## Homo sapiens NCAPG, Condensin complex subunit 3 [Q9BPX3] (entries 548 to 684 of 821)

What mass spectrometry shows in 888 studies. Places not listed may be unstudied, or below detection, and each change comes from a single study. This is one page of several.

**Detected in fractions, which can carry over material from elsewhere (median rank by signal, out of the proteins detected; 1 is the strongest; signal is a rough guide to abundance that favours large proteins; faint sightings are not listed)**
* MDA-MB-231 cells, nucleus: #1300 of 4600 (1 study)
* HEK293 cells, chromatin: #1300 of 4500 (1 study)
* LAPC-4 cells, extracellular vesicles: #1500 of 5600 (1 study)
* HBEC34-KT cells, culture medium: #1500 of 5000 (1 study)
* glioblastoma cells, mitochondria-associated membranes: #1900 of 7500 (1 study)
* IMR-90 cells, soluble fraction: #1800 of 7100 (1 study)

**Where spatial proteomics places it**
* cytosol: NCI-H727 cells, HEK293 cells
* cytosol, including cytoskeleton: HCC827 cells, NCI-H322 cells
* chromatin: THP-1 cells

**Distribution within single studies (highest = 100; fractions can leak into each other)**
* CAL-51 cells 100, BT-20 cells 95, HCC1143 cells 79, HCC38 cells 72, down to HCC1419 cells 48
* liver sinusoidal endothelial cells 100, hepatic stellate cells 10, Kupffer cells 2
* KOPN-8 cells cell surface 100, BEL-1 cells cell surface 54, EBV B lymphoblastoid cells cell surface 27, SEM cells cell surface 26, down to TOM-1 cells cell surface 16
* ML-2 cells 100, U-937 cells 81, THP-1 cells 75, HEL92.1.7 cells 74, down to ME-1 cells 24
* RPMI-7951 cells 100, SH-4 cells 92, SK-MEL-1 cells 74, G-361 cells 62, down to SK-MEL-3 cells 32
* KYSE-270 cells 100, COR-L24 cells 90, SU.86.86 cells 57, TT cells 37
* PNT2 cells membranes 100, SK-BR-3 cells membranes 22
* HFE cells 100, MKN cells 40
* induced pluripotent stem cells 100, HUVEC 15, iPSC-derived endothelial cells 11
* PH5CH hepatocytes 100, Hep3B cells 74, HLE cells 64, HLF cells 62, down to HepG2 cells 29
* BLM cells 100, Jurkat cells 62, NCI-H2030 cells 62, SK-MEL-147 cells 60, down to MCF7 cells 32
* A549 cells 100, U2OS cells 77, Jurkat cells 66, GAMG cells 59, down to LNCaP cells 6
* PH5CM-LTb1 cells 100, PH5CH-LTm cells 98, PH5CH cells 91, Hep3B cells 68, down to HepG2 cells 26
* GIN8 cells 100, GIN31 cells 87, GIN28 cells 70
* GIN8 cells membranes 100, GIN31 cells membranes 65, GIN28 cells membranes 62, astrocytes membranes 37
* PANC-1 and stellate cell co-culture 100, PANC-1 cells 94
* IGROV1 cells 100, SK-OV-3 cells 96, ES-2 cells 95, A2780 cells 90, down to CaOV3 cells 38
* bone marrow reticulocytes 100, reticulocytes 25
* MDA-MB-231 cells 100, BT-549 cells 56, MCF10A cells 44
* fractions of HEK293T cells: whole 100, microsomes 69, REEP5-positive ER membrane vesicles 41
* fractions of HEK293T cells: whole 100, microsomes 69, SEC61b-positive ER membrane vesicles 44
* fractions of MDA-MB-231 cells: blebbisomes 100, small extracellular vesicles 77, motile vesicles 68, large extracellular vesicles 27

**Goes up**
* human 22Rv1 prostate cancer cells vs human RWPE-1 benign prostate epithelial cells | 22Rv1 prostate cancer cells vs benign RWPE-1 cells, both in MEM | 2.1× (n=3)
* primary B cells isolated from human peripheral blood and cultured | EBV infection (4 days) vs uninfected | 9.9× (n=3)
* primary B cells isolated from human peripheral blood and cultured | EBV infection (7 days) vs uninfected | 11× (n=3)
* primary B cells isolated from human peripheral blood and cultured | EBV infection (14 days) vs uninfected | 9.1× (n=3)
* primary B cells isolated from human peripheral blood and cultured | EBV infection (28 days) vs uninfected | 8.5× (n=3)
* human bone marrow reticulocytes vs human circulating reticulocytes isolated from peripheral blood | bone marrow (immature) reticulocytes vs circulating reticulocytes | 3.9× (n=4)
* human Calu-3 cells | SARS-CoV-2 infection (24 h) vs mock | 1.4× (n=3)
* colon tissue from colorectal cancer patients | colorectal cancer tumor vs adjacent normal tissue | 2.2× (n=45)
* colorectal carcinoma tissue vs colorectal adenoma tissue | colorectal cancer vs adenoma | 1.7× (n=30)
* urea-soluble insoluble fraction of human HEK293 cells transfected with huntingtin exon 1 constructs | Httex1 72Q-GFP vs GFP alone | 2.7× (n=3)
* human HEK293T cells | MG132 vs DMSO in cysteine-free medium | 1.6× (n=4)
* human induced pluripotent stem cells 201B7 vs human dermal fibroblasts HDF1388 in culture | iPSC 201B7 vs parental dermal fibroblasts | 3.7× (n=3)
* small extracellular vesicles from the supernatant of human iPSC-derived astrocytes | JC polyomavirus infection (day 21) vs mock infection | quantified only in JCPyV D21 (n=4)
* small extracellular vesicles from the supernatant of human iPSC-derived astrocytes | JC polyomavirus infection (day 28) vs mock infection | quantified only in JCPyV D28 (n=4)
* human induced pluripotent stem cells differentiated into keratinocytes in culture | passage 0 vs day 17 of differentiation | 2× (n=5)
* human KGN granulosa tumor cells | PUM2 siRNA vs non-targeting siRNA | 1.7× (n=3)
* iPSC-derived kidney organoids at day 25 of differentiation | hypoxia (1% O2, 48 h) then 5-day normoxic recovery vs normoxia at day 25 | 1.7× (n=4)
* early-stage non-small cell lung cancer tumours | squamous cell carcinoma vs adenocarcinoma | 1.7× (n=32)
* early-stage non-small cell lung cancer tumours | large cell carcinoma vs adenocarcinoma | 1.7× (n=22)
* early-stage non-small cell lung cancer tumours | large cell neuroendocrine carcinoma vs adenocarcinoma | 2.4× (n=10)
* human MDA-MB-231 breast cancer cells vs human MCF-10A breast epithelial cells | MDA-MB-231 triple-negative breast cancer cells vs non-tumorigenic MCF-10A cells | 2.2× (n=9)
* human OV231 ovarian cancer cells | wheldone (1 µM, 24 h) vs DMSO | 2.4× (n=3)
* human OVCAR3 ovarian cancer cells | wheldone (1 µM, 24 h) vs DMSO | 1.8× (n=3)
* neurons differentiated from human pluripotent stem cells | fragile X syndrome vs control | 1.5× (n=4)
* laser-microdissected cells from formalin-fixed prostate tissue of a patient with signet ring cell carcinoma | signet ring carcinoma cells vs non-cancerous epithelial cells | quantified only in signet ring cells (n=3)
* human RD embryonal rhabdomyosarcoma cells | STAU1 knockdown vs control | 1.6× (n=3)
* human induced pluripotent stem cell-derived retinal pigment epithelium monolayers | 48 h after enzymatic dissociation vs undissociated monolayer | 2.6× (n=3)
* human RPE1 cells arrested in G1 with palbociclib | palbociclib alone (enlarged) vs palbociclib plus Torin1 for 6 days | 4.8× (n=3)
* human RPE1 cells arrested in G1 with palbociclib | enlarged cells vs contact-inhibited cells, both in palbociclib for 6 days | 5.5× (n=3)
* human RWPE-1 benign prostate epithelial cells | KSFM vs MEM culture medium in RWPE-1 cells | 1.7× (n=3)
* human SK-BR-3 breast cancer cells | lapatinib plus human serum vs lapatinib alone | 1.6× (n=2)
* PMA-differentiated human THP-1 macrophages | MVA infection (12 h) vs mock-infected (12 h) | 1.3× (n=2)
* PMA-differentiated human THP-1 macrophages | MVA infection with cytosine arabinoside (12 h) vs mock-infected (12 h) | 1.3× (n=2)

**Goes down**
* human 1BR3-hTERT immortalized fibroblasts | 6 Gy irradiation (48 h) vs untreated, in PBRM1 knockout cells | 1.5× (n=2)
* human 22Rv1 prostate cancer cells | PeS-9 (4 µM, 48 h) vs DMSO vehicle | 1.7× (n=3)
* human A549 lung adenocarcinoma cells | bleomycin (60 ug/mL, 72 h) vs DMSO control | 3.2× (n=5)
* human A549 lung adenocarcinoma cells | dexamethasone (1 µM, 48 h) vs untreated | 1.8× (n=4)
* human A549 lung carcinoma cells | cisplatin vs dimethylformamide vehicle | 2× (n=5)
* human A549 lung carcinoma cells | 4 Gy ionizing radiation vs unirradiated, both control siRNA | 1.7× (n=3)
* human A673 Ewing sarcoma cells with doxycycline-inducible EWSR1-FLI1 shRNA | doxycycline-induced EWSR1-FLI1 knockdown vs untreated | 1.8× (n=3)
* differentiated polarized monolayers of human ARPE-19 cells | LPS (24 h) vs untreated | 1.5× (n=3)
* human ASC/TERT1 adipose-derived mesenchymal stem cells carrying an empty vector | osteogenic induction for 14 days vs growth medium (day 0), mock control cells | 2× (n=3)
* primary human brain microvascular endothelial cells | paraquat (100 µM, 24 h) vs untreated | 4× (n=3)
* human BT474 breast cancer cells | 20 µM E2 vs untreated | 1.6× (n=4)
* human CD4+ T cells infected in vitro with wild-type HIV-1 | tazemetostat vs DMSO, wild-type HIV-1 infection | 1.7× (n=6)
* human cerebral organoids derived from stem cells | day 43 vs day 0 of differentiation | 1.3× (n=4)
* human cerebral organoids derived from stem cells | day 70 vs day 0 of differentiation | 1.9× (n=4)
* human cerebral organoids derived from stem cells | day 120 vs day 0 of differentiation | 2.1× (n=4)
* differentiated epithelial cells of human colon organoids grown in vitro vs stem cells of human colon organoids grown in vitro | differentiated cells vs stem cells | 1.5× (n=3)
* cortical neurons differentiated from human induced pluripotent stem cells vs neural progenitor cells differentiated from human induced pluripotent stem cells | neurons vs neural progenitor cells | quantified only in NPC (n=6)
* 10-week cortical organoids differentiated from human induced pluripotent stem cells vs human induced pluripotent stem cells (UCLiOO017-A-1 line) | cortical organoids (IDMA medium) vs undifferentiated iPSCs | 36× (n=3)
* 10-week cortical organoids differentiated from human induced pluripotent stem cells vs human induced pluripotent stem cells (UCLiOO017-A-1 line) | cortical organoids (BrainPhys medium) vs undifferentiated iPSCs | 13× (n=3)
* CT5-3hTERT cancer-associated fibroblast spheroids | everolimus vs DMSO | 2.8× (n=3)
* CT5-3hTERT cancer-associated fibroblast spheroids | omipalisib vs DMSO | 3.3× (n=3)
* cultured human cancer cells carrying mutant p53 R273H | p53 and p62 double knockdown vs control shRNA | 1.7× (n=2)
* normal human dermal fibroblasts cultured in vitro | conversion into adipocyte-like cells vs non-converted fibroblasts | quantified only in Fibroblasts (n=6)
* human neural stem cells differentiated in culture for 14 days vs human neural stem cells in culture | 14 days of differentiation (PBS) vs undifferentiated | 1.8× (n=3)
* embryoid bodies differentiated from human HS980 embryonic stem cells vs human HS980 embryonic stem cells | embryoid body differentiation vs undifferentiated stem cells | 1.4× (n=3)
* patient-derived GNS166 glioma stem cells | 5 µM DDI199 (48 h) vs untreated | 2.7× (n=3)
* patient-derived GNS166 glioma stem cells cultured as adherent neural stem cell cultures | 5 µM FRB44 vs untreated | 1.9× (n=4)
* patient-derived GNS166 glioma stem cells cultured as adherent neural stem cell cultures | 5 µM FRB56 vs untreated | 2× (n=4)
* human GSC456 glioblastoma stem cells | YRDC knockdown vs control knockdown, both in high threonine medium | 2× (n=4)
* human HCC827 lung adenocarcinoma cells | gefitinib-resistant HCC827/GR vs parental HCC827 | 2.4× (n=3)
* human HCT116 colorectal cancer cells | miR-497-5p mimic vs negative control mimic | 1.5× (n=3)
* human HCT116 colon cancer cells | 20 µM berberine vs DMSO control | 3.3× (n=3, technical repeats)
* human HCT116 cells | indisulam (24 h) vs DMSO | 1.7× (n=6)
* human HEK293 cells | MRPS27 knockout vs wild type | 1.7× (n=4)
* human induced pluripotent stem cells undergoing hepatogenic differentiation | day 12 of hepatogenic differentiation vs day 0 undifferentiated | 6.5× (n=4)
* human embryonic stem cell-derived skeletal muscle myotubes (GENEA016 line) differentiated in culture | testosterone, follistatin and myokine cocktail combined vs untreated | 1.5× (n=3)
* human HL-60 clone 15 cells | sodium butyrate (0.5 mM, 5 days) vs undifferentiated | 1.6× (n=4)
* human HMC3 microglial cells | narciclasine (24 h) vs DMSO | 1.5× (n=3)
* human Hs578T breast cancer cells | CD44 siRNA knockdown vs control | 1.4× (n=3)
* human HT29 colorectal cancer cells | PHD2 and GSTP1 double knockout vs control | 2.2× (n=3)
* human hTERT RPE-1 retinal pigment epithelial cells | ionizing radiation-induced senescence vs proliferating cells | 7× (n=4)
* human imBMEP-A immortalized bone marrow erythroid progenitor cells | day 7 vs day 0 of differentiation | 29× (n=8)
* NP-40-insoluble fraction of human IMR90 lung fibroblasts | replicative senescent vs proliferative | 2.2× (n=4)
* NP-40-insoluble fraction of human IMR90 lung fibroblasts | replicative senescent vs proliferative, both ATP-supplemented | 2.4× (n=4)
* NP-40-soluble fraction of human IMR90 lung fibroblasts | replicative senescent vs proliferative | 2.1× (n=4)
* NP-40-soluble fraction of human IMR90 lung fibroblasts | replicative senescent vs proliferative, both ATP-supplemented | 2.2× (n=4)
* total lysate of human IMR90 lung fibroblasts | replicative senescent vs proliferative | 2.1× (n=4)
* proliferative early-passage human IMR90 lung fibroblasts | Inflachromene (5 days) vs untreated | 8.1× (n=3)
* proliferative early-passage human IMR90 lung fibroblasts | serum starvation (0.01% FBS, 1 day) vs complete medium | 3.2× (n=3)
* human IMR90 lung fibroblasts | replicative senescence vs proliferative cells | 1.8× (n=4)
* human IMR90 lung fibroblasts | replicative senescence vs proliferative | 1.5× (n=4)
* human IMR90 lung fibroblasts | replicative senescence vs proliferative, both treated with 8 uM Bortezomib for 4 h | 1.5× (n=4)
* human hiPSC-derived Ngn2-induced neurons vs human hiPSCs | Ngn2-induced neurons (18 days) vs hiPSCs | 5.9× (n=2)
* H9 human embryonic stem cells differentiating into induced neurons by NGN2 induction | day 4 vs day 0 of neuronal differentiation | 1.4× (n=2)
* H9 human embryonic stem cells differentiating into induced neurons by NGN2 induction | day 6 vs day 0 of neuronal differentiation | 1.5× (n=2)
* H9 human embryonic stem cells differentiating into induced neurons by NGN2 induction | day 8 vs day 0 of neuronal differentiation | 2.1× (n=2)
* H9 human embryonic stem cells differentiating into induced neurons by NGN2 induction | day 10 vs day 0 of neuronal differentiation | 2.3× (n=2)
* H9 human embryonic stem cells differentiating into induced neurons by NGN2 induction | day 12 vs day 0 of neuronal differentiation | 2.3× (n=2)
* human iPSC-derived NGN2-induced glial-free excitatory neurons (igNeurons) differentiated from iPSCs | 9 days of differentiation vs undifferentiated iPSCs | 2.9× (n=3)
* human iPSC-derived NGN2-induced glial-free excitatory neurons (igNeurons) differentiated from iPSCs | day 40 neurons vs undifferentiated iPSCs | 7× (n=3)
* human iPSC-derived cells carrying doxycycline-inducible NGN2, cultured feeder-free | day 7 of neuronal induction vs undifferentiated iPSCs | 7.9× (n=3)
* human iPSC-derived cells carrying doxycycline-inducible NGN2, cultured feeder-free | day 14 of neuronal induction vs undifferentiated iPSCs | 3.8× (n=3)
* decellularized extracellular matrix deposited by iPSC-derived cardiac fibroblasts | pro-fibrotic conditions (no bFGF, higher seeding density) vs control (bFGF) | 3.3× (n=3)
* human iPSC-derived cardiomyocytes | day 60 vs day 5 of maturation, wild type | 40× (n=3)
* human iPSC-derived cardiomyocytes | day 60 vs day 5 of maturation, cTnC D65A mutant | 4.8× (n=3)
* human iPSC-derived endothelial cells vs human induced pluripotent stem cells | iPSC-derived endothelial cells (day 21) vs undifferentiated iPSCs | 7.8× (n=3)
* human induced pluripotent stem cells differentiated into keratinocytes in culture | day 17 of differentiation vs day 0 | 4.1× (n=5)
* human KOLF2.1J iPSCs differentiated into neurons in culture | day 7 of neuronal differentiation vs undifferentiated iPSCs | 6.3× (n=5)
* human KOLF2.1J iPSCs differentiated into neurons in culture | day 10 of neuronal differentiation vs undifferentiated iPSCs | 13× (n=5)
* human KOLF2.1J iPSCs differentiated into neurons in culture | day 14 of neuronal differentiation vs undifferentiated iPSCs | 22× (n=5)
* human KOLF2.1J iPSCs differentiated into neurons in culture | day 21 of neuronal differentiation vs undifferentiated iPSCs | 18× (n=5)
* human KOLF2.1J iPSCs differentiated into neurons in culture | day 28 of neuronal differentiation vs undifferentiated iPSCs | 18× (n=5)
* human NGN3-inducible iPSC-derived neurons (NGN3m line) differentiated in culture | day 5 vs day 0 of doxycycline-induced NGN3 differentiation | 1.9× (n=3)